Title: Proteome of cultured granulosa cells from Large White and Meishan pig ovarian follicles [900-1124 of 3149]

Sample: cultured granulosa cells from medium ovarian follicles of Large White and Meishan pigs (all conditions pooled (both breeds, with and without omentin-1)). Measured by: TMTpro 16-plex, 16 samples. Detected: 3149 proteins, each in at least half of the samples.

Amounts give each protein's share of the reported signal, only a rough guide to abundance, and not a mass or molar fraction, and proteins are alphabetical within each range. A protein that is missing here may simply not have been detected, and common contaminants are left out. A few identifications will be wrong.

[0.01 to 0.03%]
- A0A5G2QYS5 (Glutathione S-transferase)
- A0A5G2QZ41 (Calponin-homology (CH) domain-containing protein)
- A0A5G2R996 (KASH domain-containing protein)
- ABCE1 (ATP binding cassette subfamily E member 1) [A0A5K1V8K4]
- ABHD6 (Abhydrolase domain containing 6, acylglycerol lipase) [A0A287A2V4]
- ACAA2 (3-ketoacyl-CoA thiolase, mitochondrial) [D0G0B3]
- ACAN (Aggrecan core protein) [Q29011]
- ACIN1 (Apoptotic chromatin condensation inducer 1) [A0A5G2R3D2]
- ACSBG1 (Long-chain-fatty-acid--CoA ligase ACSBG1) [F1RKU1]
- ACSF3 (Acyl-CoA synthetase family member 3) [A0A286ZYB0]
- ACSL3 (long-chain-fatty-acid--CoA ligase) [A0A4X1U913]
- ACSL6 (Long-chain-fatty-acid--CoA ligase) [A0A287BLC7]
- ADAMTS13 (ADAM metallopeptidase with thrombospondin type 1 motif 13) [I3LKV5]
- ADK (Adenosine kinase) [A0A5G2R0F5]
- AHSA1 (Activator of HSP90 ATPase activity 1) [A0A4X1T4G7]
- ANTXR1 (ANTXR cell adhesion molecule 1) [F1SPM5]
- AP2A1 (AP-2 complex subunit alpha) [F1RH60]
- AQR (RNA helicase aquarius) [A0A4X1UIY4]
- ARF4 (ADP-ribosylation factor) [A0A287A1M9]
- ARID1A (AT-rich interaction domain 1A) [A0A287BLL9]
- ARPC1A (Actin-related protein 2/3 complex subunit) [F1REX9]
- ASL (Argininosuccinate lyase) [F1RJH8]
- ATAD2 (ATPase family AAA domain containing 2) [A0A287AQ37]
- ATP1B1 (Sodium/potassium-transporting ATPase subunit beta-1) [P05027]
- ATRX (Transcriptional regulator ATRX) [F1RPI9]
- B4GALT1 (Beta-1,4-galactosyltransferase) [A0A287AIG3]
- B4GAT1 (Beta-1,4-glucuronyltransferase 1) [F1RUS9]
- BASP1 (Brain acid soluble protein 1) [A0A287ALA0]
- BCKDHA (2-oxoisovalerate dehydrogenase subunit alpha) [F1RHA0]
- BLVRA (Biliverdin reductase A) [A0A480V8U1]
- BTF3L4 (Transcription factor BTF3) [A0A4X1WB15]
- CAPN2 (Calpain-2 catalytic subunit) [P43367]
- CBR4 (3-ketoacyl-[acyl-carrier-protein] reductase beta subunit) [F1RIX8]
- CCAR1 (Cell division cycle and apoptosis regulator 1) [A0A286ZYY3]
- CCDC6 (Coiled-coil domain containing 6) [F1RG04]
- CCN2 (CCN family member 2) [O19113]
- CELF1 (CUGBP Elav-like family member 1) [A0A4X1VR52]
- CFD (Complement factor D) [P51779]
- CIRBP (Cold-inducible RNA-binding protein) [F1S6R1]
- CLIC4 (Chloride intracellular channel protein) [A0A287ADH9]
- CLIP1 (CAP-Gly domain containing linker protein 1) [A0A287B7U5]
- CLPTM1L (Lipid scramblase CLPTM1L) [F1S026]
- CLU (Clusterin) [Q29549]
- COMP (Cartilage oligomeric matrix protein) [F1S902]
- COQ5 (2-methoxy-6-polyprenyl-1,4-benzoquinol methylase, mitochondrial) [F1RJK0]
- CORO1A (Coronin) [A0A287BDS7]
- CPD (Carboxypeptidase D) [F1RN68]
- CRTAP (Cartilage associated protein) [A0A8W4F8B6]
- CSRP1 (Cysteine and glycine-rich protein 1) [A0A287APN0]
- CYB5A (Cytochrome b5) [P00172]
- DAD1 (Dolichyl-diphosphooligosaccharide--protein glycosyltransferase subunit DAD1) [Q29036]
- DAG1 (Dystroglycan 1) [Q29243]
- DBT (Dihydrolipoamide acetyltransferase component of pyruvate dehydrogenase complex) [A0A5G2QFH7]
- DDX50 (RNA helicase) [F1SUG8]
- DNM2 (dynamin GTPase) [A0A287B8X7]
- DOCK6 (Dedicator of cytokinesis 6) [A0A287B6K8]
- EIF3L (Eukaryotic translation initiation factor 3 subunit L) [A0A287BK74]
- EIF4G1 (Eukaryotic translation initiation factor 4 gamma 1) [A0A287B9M9]
- EIF5B (Eukaryotic translation initiation factor 5B) [F1STE8]
- EMC10 (ER membrane protein complex subunit 10) [A0A5G2RJE7]
- ERP29 (Endoplasmic reticulum resident protein 29) [F1RJM2]
- EXOSC10 (Exosome component 10) [A0A8W4FD47]
- FAM120A (Family with sequence similarity 120A) [F1SUD6]
- FAM162A (Protein FAM162A) [A0A8D0PQ51]
- FARS2 (phenylalanine--tRNA ligase) [A0A287B0P0]
- FECH (Ferrochelatase) [A0A287B3T2]
- FERMT3 (FERM domain containing kindlin 3) [F1RQ01]
- FKBP4 (peptidylprolyl isomerase) [A0A5G2QVN7]
- FNDC3A (Fibronectin type III domain containing 3A) [A0A8D1YFP2]
- FTH1 (Ferritin) [A0A287AL10]
- GCLC (Glutamate--cysteine ligase) [A0A8W4FK85]
- GGH (folate gamma-glutamyl hydrolase) [A0A286ZMB2]
- GLO1 (Lactoylglutathione lyase) [A0A8D0PDF1]
- GNA11 (Guanine nucleotide-binding protein subunit alpha-11) [Q2XSV9]
- GNB2 (G protein subunit beta 2) [F2Z4Z8]
- GRB14 (Growth factor receptor bound protein 14) [A0A287BCB8]
- GSTA4 (glutathione transferase) [A0A4X1TD81]
- GSTP1 (Glutathione S-transferase P) [P80031]
- GTPBP1 (GTP-binding protein 1) [I3LGV6]
- H2AZ2 (Histone H2A) [A0A5G2R318]
- HACD3 (Very-long-chain (3R)-3-hydroxyacyl-CoA dehydratase) [F1SJK6]
- HEATR1 (HEAT repeat-containing protein 1) [F1RHL7]
- HIST1H3E (Histone H3) [F1RVA0]
- HNRNPDL (Heterogeneous nuclear ribonucleoprotein D-like isoform a) [A0A286ZYE7]
- HNRNPLL (Heteroous nuclear ribonucleoprotein L like) [A0A287B282]
- HSD17B7 (3beta-hydroxysteroid 3-dehydrogenase) [A0A8D0S8P5]
- IDE (Insulin degrading enzyme) [A0A287BBS8]
- IDH3G (Isocitrate dehydrogenase) [A0A480K0P7]
- IGFALS (Acid-labile subunit) [Q1KS52]
- KIF20B (Kinesin family member 20B) [A0A287BCF1]
- KIF5B (Kinesin-like protein) [F1RWC5]
- LAMP2 (Lysosomal associated membrane protein 2) [A0A8W4FBV2]
- LGALS3BP (Galectin-3-binding protein) [A0A5G2RLP2]
- LIG3 (DNA ligase) [I3L9T2]
- LOC100154081 (Nipsnap homolog 3A) [A0A287AYP1]
- LPCAT1 (Lysophosphatidylcholine acyltransferase 1) [F1S029]
- LRRC59 (Leucine rich repeat containing 59) [I3L995]
- LUC7L3 (LUC7 like 3 pre-mRNA splicing factor) [A0A287ACS0]
- MAP2K3 (mitogen-activated protein kinase kinase) [M3TYR4]
- MAPRE2 (Microtubule-associated protein RP/EB family member 2) [F1SAJ9]
- MCU (Calcium uniporter protein) [A0A5G2QQW0]
- MED16 (Mediator of RNA polymerase II transcription subunit 16) [F1S6T0]
- MED23 (Mediator of RNA polymerase II transcription subunit 23) [I3L868]
- MICOS13 (MICOS complex subunit MIC13) [A1XQR7]
- MMUT (Methylmalonyl-CoA mutase, mitochondrial) [Q8MI68]
- MRC2 (Mannose receptor C type 2) [F1RRU7]
- MRPL11 (Large ribosomal subunit protein uL11m) [A0A286ZMR4]
- MTX1 (Metaxin-1) [Q27HK4]
- MYEF2 (Myelin expression factor 2) [A0A287BM58]
- MYO1C (Myosin IC) [A0A480I6L4]
- MYO1D (Unconventional myosin-Id) [A0A4X1TDZ9]
- NACA (NAC-A/B domain-containing protein) [A0A5G2R5U8]
- NADK2 (NAD kinase 2, mitochondrial) [F1SNB7]
- NAGLU (N-acetyl-alpha-glucosaminidase) [A0A5G2QHV1]
- NAPA (NSF attachment protein alpha) [A0A5G2QNT7]
- NASP (Nuclear autoantigenic sperm protein) [A0A5G2QJ28]
- NCK1 (Cytoplasmic protein) [I3LP69]
- NCKAP1 (Nck-associated protein 1) [A0A5G2QKN1]
- NDUFA6 (NADH dehydrogenase [ubiquinone] 1 alpha subcomplex subunit 6) [F1SJP6]
- NDUFB4 (NADH dehydrogenase [ubiquinone] 1 beta subcomplex subunit 4) [A0A4X1T6M0]
- NELL2 (Protein kinase C-binding protein NELL2) [A0A287B1U6]
- NIPBL (Nipped-B protein) [A0A4X1T9D7]
- NOL9 (Nucleolar protein 9) [I3LBV6]
- NPC1 (NPC intracellular cholesterol transporter 1) [P56941]
- NRP2 (Neuropilin) [I3LB28]
- NSF (Vesicle-fusing ATPase) [F1RRS3]
- NUP88 (Nucleoporin 88) [A0A287A9U8]
- NVL (Nuclear VCP like) [A0A286ZXY5]
- OTUB1 (Ubiquitin thioesterase) [C5H0C6]
- P3H1 (Prolyl 3-hydroxylase 1) [I3L7I0]
- P4HA2 (procollagen-proline 4-dioxygenase) [I3L769]
- PA2G4 (Peptidase M24 domain-containing protein) [A0A8D0X235]
- PARP3 (Poly [ADP-ribose] polymerase) [I3LJ55]
- PARVB (Parvin beta) [F1SJU4]
- PCNA (Proliferating cell nuclear antigen) [A0A8W4FQE3]
- PDHX (Dihydrolipoamide acetyltransferase component of pyruvate dehydrogenase complex) [A0A5G2QSG9]
- PDPR (Pyruvate dehydrogenase phosphatase regulatory subunit) [A0A287AAG7]
- PFKP (ATP-dependent 6-phosphofructokinase) [A0A287AB45]
- PHF6 (PHD finger protein 6) [A0A4X1WA16]
- PHGDH (D-3-phosphoglycerate dehydrogenase) [A5GFY8]
- PIP4K2A (Phosphatidylinositol 5-phosphate 4-kinase type-2 alpha) [O13010]
- PLA2G7 (Platelet-activating factor acetylhydrolase) [A0A8W4FHV2]
- PLOD3 (procollagen-lysine 5-dioxygenase) [A0A8D1P4F3]
- PLXDC2 (Plexin domain containing 2) [A0A287A016]
- PNPLA6 (Patatin like phospholipase domain containing 6) [A0A286ZW95]
- POGZ (Pogo transposable element derived with ZNF domain) [F1ST03]
- POLR2A (DNA-directed RNA polymerase subunit) [I3LJR4]
- PON2 (Paraoxonase) [F1SFA2]
- PPA1 (Inorganic pyrophosphatase) [A0A5G2QKC9]
- PPID (peptidylprolyl isomerase) [F1RTY6]
- PPP1R12A (Protein phosphatase 1 regulatory subunit) [A0A5G2R8E1]
- PPP2R1B (Serine/threonine-protein phosphatase 2A 65 kDa regulatory subunit A beta isoform) [P54613]
- PPP4R3A (SMEK homolog 1) [F1SD90]
- PRDX5 (Peroxiredoxin-5) [A0A8D1L3X4]
- PREP (Prolyl endopeptidase) [P23687]
- PRPF31 (U4/U6 small nuclear ribonucleoprotein Prp31) [A0A287AMS8]
- PRPF4B (Serine/threonine-protein kinase PRP4 homolog) [F1RWZ2]
- PSMA2 (Proteasome subunit alpha type) [I3LAB6]
- PSMA6 (Proteasome subunit alpha type) [F2Z5N0]
- PSMD1 (26S proteasome non-ATPase regulatory subunit 1) [F1SMW9]
- PSPC1 (Paraspeckle component 1) [A0A286ZKW2]
- PTGIS (Prostacyclin synthase) [A0A5G2QT35]
- PTMS (Parathymosin) [A0A287B883]
- QARS1 (glutamine--tRNA ligase) [M3TYW5]
- QSOX2 (Sulfhydryl oxidase) [A0A287AR56]
- RAB6A (RAB6A, member RAS onco family) [A0A5G2QXM7]
- RARRES1 (Retinoic acid receptor responder 1) [I3LAA0]
- RBM12B (RNA binding motif protein 12B) [A0A287BFR0]
- RBM25 (RNA binding motif protein 25) [A0A287BQP1]
- RDX (Radixin) [P26044]
- RER1 (Protein RER1) [A0A287ASF7]
- RFC4 (Replication factor C subunit 4) [F1SFI3]
- RHOA (Transforming protein RhoA) [I3LVS7]
- RPL11 (Large ribosomal subunit protein uL5) [Q29205]
- RPL24 (Large ribosomal subunit protein eL24) [A0A4X1SG83]
- RPSA (Small ribosomal subunit protein uS2) [Q4GWZ2]
- RRM1 (Ribonucleoside-diphosphate reductase) [A0A287A8J7]
- RTN4 (Reticulon) [A0A287B5Q4]
- RWDD1 (RWD domain containing 1) [A0A4X1V7T1]
- SARS1 (serine--tRNA ligase) [F1S5Z3]
- SARS2 (serine--tRNA ligase) [F1RI32]
- SART1 (Spliceosome associated factor 1, recruiter of U4/U6.U5 tri-snRNP) [F1RU31]
- SCFD1 (Sec1 family domain containing 1) [A0A480TQM2]
- SEPTIN2 (Septin) [F1SIP0]
- SF3B2 (Splicing factor 3B subunit 2) [F1RU38]
- SFXN3 (Sidoreflexin) [A0A8D0VN38]
- SGPL1 (sphinganine-1-phosphate aldolase) [A0A287BEZ7]
- SLC25A13 (Solute carrier family 25 member 13) [A0A286ZKD4]
- SLC25A20 (Mitochondrial carnitine/acylcarnitine carrier protein) [F1SKK1]
- SNRNP70 (U1 small nuclear ribonucleoprotein 70 kDa) [A0A287AJ85]
- SPARC (SPARC) [P20112]
- SRBD1 (S1 RNA binding domain 1) [A0A287AEY1]
- SRP68 (Signal recognition particle subunit SRP68) [A0A5G2RD86]
- SRP72 (Signal recognition particle subunit SRP72) [F1RTV6]
- SRPRB (Signal recognition particle receptor subunit beta) [A0A5G2QD86]
- SRSF10 (Serine and arginine rich splicing factor 10) [A0A287B770]
- STAT3 (Signal transducer and activator of transcription 3) [Q19S50]
- STMN1 (Stathmin) [Q6DUB7]
- STRAP (Serine-threonine kinase receptor-associated protein) [A0A4X1VAU7]
- STRBP (Spermatid perinuclear RNA-binding protein) [A0A287B5H3]
- SURF4 (Surfeit locus protein 4) [A0A286ZQW5]
- SYMPK (Symplekin scaffold protein) [F1RM40]
- TAMM41 (Phosphatidate cytidylyltransferase, mitochondrial) [F1SQA3]
- TFG (Trafficking from ER to golgi regulator) [A0A4X1UXG0]
- TG (Thyroglobulin) [F1RRV3]
- THBS1 (Thrombospondin 1) [F1SS26]
- THOC2 (THO complex subunit 2) [A0A287AC85]
- TJP1 (Tight junction protein 1) [A0A287BF71]
- TK1 (Thymidine kinase) [A0A286ZID2]
- TMEM214 (Transmembrane protein 214) [A0A8W4F8S4]
- TOMM22 (Mitochondrial import receptor subunit TOM22 homolog) [F1SLC2]
- TRA2B (Transformer-2 protein homolog beta) [Q06AA7]
- TWF2 (Twinfilin actin binding protein 2) [A0A5G2Q7I8]
- U2AF1 (U2 small nuclear RNA auxiliary factor 1) [A0A287AGI3]
- UCHL1 (Ubiquitin carboxyl-terminal hydrolase isozyme L1) [Q6SEG5]
- UHRF1 (E3 ubiquitin-protein ligase UHRF) [A0A287BKE5]
- UQCRH (Cytochrome b-c1 complex subunit 6) [F1S3W0]
- VARS1 (Valine--tRNA ligase) [A0A287BPW4]
- VARS2 (Valine--tRNA ligase, mitochondrial) [Q767M3]
- WDR3 (WD repeat domain 3) [F1SAY9]
- XAB2 (XPA binding protein 2) [A0A5G2R0G6]
- YBX1 (Y-box binding protein 1) [A0A8W4FPA2]
- YY1 (YY1 transcription factor) [K9IVK7]
- ZMYND8 (Zinc finger MYND-type containing 8) [A0A5G2Q6Q2]
- ZW10 (Centromere/kinetochore protein zw10 homolog) [F1SM67]